== Tomm20 Mitochondrial import receptor subunit TOM20 homolog, Rattus norvegicus ==

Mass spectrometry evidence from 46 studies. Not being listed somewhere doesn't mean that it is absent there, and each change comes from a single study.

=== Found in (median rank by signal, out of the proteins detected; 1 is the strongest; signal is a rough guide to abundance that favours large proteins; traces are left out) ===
• atrial cardiomyocytes; rank 360 of 4400 (1 study)
• cerebral cortex; rank 690 of 3900 (1 study)
• bone marrow mesenchymal stromal cells; rank 1000 of 7300 (1 study)
• INS-1E cells; rank 1500 of 10000 (1 study)
• NR8383 cells; rank 1400 of 6000 (1 study)
• brain; rank 1100 of 3500 (3 studies, 870 to 1200)
• liver microtissues; rank 560 of 880 (1 study)
• heart left ventricle; rank 1100 of 3300 (3 studies, 850 to 2100)
• kidney; rank 1500 of 6200 (4 studies, 1100 to 3600)
• heart; rank 1500 of 4400 (6 studies, 500 to 2800)
• muscle; rank 860 of 1400 (1 study)
• nucleus accumbens; rank 1900 of 5900 (2 studies, 850 to 3000)
• cardiomyocytes; rank 1700 of 4700 (2 studies, 810 to 2600)
• spinal cord; rank 1900 of 5500 (2 studies, 1600 to 2300)
• medial prefrontal cortex; rank 1700 of 4500 (1 study)
• left ventricle; rank 2000 of 5400 (1 study)
• liver; rank 1600 of 3300 (4 studies, 590 to 3300)
• RCS cells; rank 1700 of 3400 (1 study)
• hippocampus; rank 2100 of 5200 (6 studies, 600 to 2800)
• INS-1 832/13 cells; rank 1700 of 3200 (1 study)
• medial amygdala; rank 2100 of 4500 (1 study)
• lateral septum; rank 2000 of 3800 (1 study)
• skeletal muscle; rank 2100 of 3400 (1 study)
• left atrium; rank 2800 of 5600 (1 study)
• testis; rank 2600 of 4200 (2 studies, 1500 to 3600)
• right ventricle; rank 3000 of 5300 (1 study)
• kidney tubules; rank 3200 of 5900 (1 study)
• INS-1 cells; rank 2900 of 4600 (1 study)
• right atrium; rank 3400 of 5700 (1 study)
• lung; rank 3400 of 5100 (1 study)
• frontal cortex; rank 4000 of 6700 (1 study)
• neurointermediate lobe of pituitary; rank 4300 of 7400 (2 studies, 3800 to 4800)

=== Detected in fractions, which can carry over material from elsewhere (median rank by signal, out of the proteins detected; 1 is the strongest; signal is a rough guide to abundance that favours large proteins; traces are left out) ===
• INS-1E cells, nucleus; rank 380 of 9300 (1 study)
• INS-1E cells, membranes; rank 1200 of 9300 (1 study)
• L6 myoblasts, membranes; rank 1400 of 6200 (1 study)

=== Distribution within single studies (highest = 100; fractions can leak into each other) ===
• left ventricle 100, right atrium 42, left atrium 39, right ventricle 38
• kidney 100, skeletal muscle 61, testis 33, lung 33
• angiotumoroids 100, microvascular fragment spheroids 54, tumor cell spheroids 45
• fractions of INS-1E cells: nucleus 100, membranes 15, whole 13

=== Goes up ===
• angiotumoroids of primary rat breast tumor cells co-cultured with adipose-derived microvascular fragments in low-attachment culture vs spheroids of primary rat breast tumor cells grown in low-attachment culture; angiotumoroid (tumor cells plus microvascular fragments) vs tumor cell spheroid: 2.1× (n=4)
• angiotumoroids of primary rat breast tumor cells co-cultured with adipose-derived microvascular fragments in low-attachment culture vs spheroids of rat adipose-derived microvascular fragments grown in low-attachment culture; angiotumoroid (tumor cells plus microvascular fragments) vs microvascular fragment spheroid: 1.9× (n=4)

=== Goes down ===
• membrane-enriched fraction of rat L6 myoblast cell line differentiated into myotubes; 7-day myotubes vs undifferentiated myoblasts: 1.4× (n=3)

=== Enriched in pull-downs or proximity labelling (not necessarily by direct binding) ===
• streptavidin pull-downs of pacSph-labelled sphingolipid-protein complexes from Sgpl1-knockout rat Ins1E cells; UV crosslinking vs no UV, after pacSph labelling: 6.8× (n=4, technical repeats)

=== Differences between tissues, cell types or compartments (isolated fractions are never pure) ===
• Rattus norvegicus INS-1E cells; nucleus vs total lysate: 7.1× higher (n=3)
• heart tissue of rats; left atrium vs left ventricle: 2.1× lower (n=3)
• Rattus norvegicus; lung vs kidney: 3.2× lower (n=4)
• Rattus norvegicus; skeletal muscle vs liver, both fresh frozen: 2.3× higher (n=4)
• Rattus norvegicus; testis vs kidney: 2.8× lower (n=4)

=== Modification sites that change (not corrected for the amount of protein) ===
• S135 phosphorylation (Q62760): differentiated rat L6 myotubes; berberine vs untreated: 2.5× higher (n=4)
• S135 phosphorylation (Q62760): differentiated rat L6 myotubes; DNP vs untreated: 10× higher (n=4)
• S135 phosphorylation (Q62760): differentiated rat L6 myotubes; aripiprazole vs untreated: 10× higher (n=4)
• S135 phosphorylation (Q62760): differentiated rat L6 myotubes; AICAR and A-769662 vs untreated: 4.8× higher (n=3)
• S138 phosphorylation (Q62760): differentiated rat L6 myotubes; berberine vs untreated: 2.3× higher (n=4)
• S138 phosphorylation (Q62760): differentiated rat L6 myotubes; DNP vs untreated: 7.8× higher (n=4)
• S138 phosphorylation (Q62760): differentiated rat L6 myotubes; aripiprazole vs untreated: 8.7× higher (n=4)
• S138 phosphorylation (Q62760): differentiated rat L6 myotubes; AICAR and A-769662 vs untreated: 4.5× higher (n=3)
• S138 phosphorylation (Q62760): differentiated rat L6 myotubes; thapsigargin vs untreated: 3.6× higher (n=4)